## VDAC4, Mitochondrial outer membrane protein porin 4, Arabidopsis thaliana

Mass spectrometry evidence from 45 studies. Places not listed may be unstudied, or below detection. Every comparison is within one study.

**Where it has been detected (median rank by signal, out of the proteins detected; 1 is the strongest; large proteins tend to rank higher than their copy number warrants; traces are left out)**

- mature pollen	rank 870 of 3700 (1 study)
- seed	rank 1500 of 7800 (1 study)
- leaf trichomes	rank 610 of 940 (1 study)
- cell suspension culture	rank 1600 of 4800 (1 study)
- seedling	rank 1600 of 4200 (16 studies, middle half 1300 to 2100)
- seedling (Arabidopsis thaliana with Actinacidiphila bryophytorum)	rank 1200 of 2400 (1 study)
- seedling (Arabidopsis thaliana with Actinacidiphila cocklensis)	rank 1200 of 2400 (1 study)
- root	rank 2000 of 5700 (6 studies, 640 to 4600)
- leaf	rank 1700 of 3200 (6 studies, 1300 to 2300)
- leaf epidermis (Arabidopsis thaliana with Fusarium graminearum)	rank 1800 of 3600 (1 study)
- cultured cells	rank 1800 of 3500 (3 studies, 1600 to 2300)
- whole plant	rank 2300 of 4600 (5 studies, 1300 to 5200)
- shoot	rank 2400 of 4400 (5 studies, 500 to 3900)
- rosette	rank 2500 of 4600 (2 studies, 2300 to 2700)

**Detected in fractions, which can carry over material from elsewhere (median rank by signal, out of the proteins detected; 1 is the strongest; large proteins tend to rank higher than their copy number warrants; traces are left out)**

- root, plasma membrane	rank 270 of 4800 (1 study)

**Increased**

- pNHP1 line vs wild type — leaves of 28-day-old Arabidopsis thaliana plants — 1.5x (n=3)
- pNHP2 line vs wild type — leaves of 28-day-old Arabidopsis thaliana plants — 1.6x (n=3)

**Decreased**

- 96 h white light vs 0 h (etiolated) — whole seedlings of Arabidopsis thaliana Col-0 grown 3 days in the dark — 2.7x (n=3)
- carbon starvation vs control with carbon — Arabidopsis thaliana Col-0 plants — 1.6x (n=4)

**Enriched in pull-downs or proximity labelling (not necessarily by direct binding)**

- TurboID-ROP6 pull-down vs TurboID-YFP alone, both mock-treated — streptavidin pull-downs from 7-day-old Arabidopsis thaliana seedlings expressing TurboID-Venus-ROP6 vs streptavidin pull-downs from 7-day-old Arabidopsis thaliana seedlings expressing TurboID-YFP — 6.2x (n=3)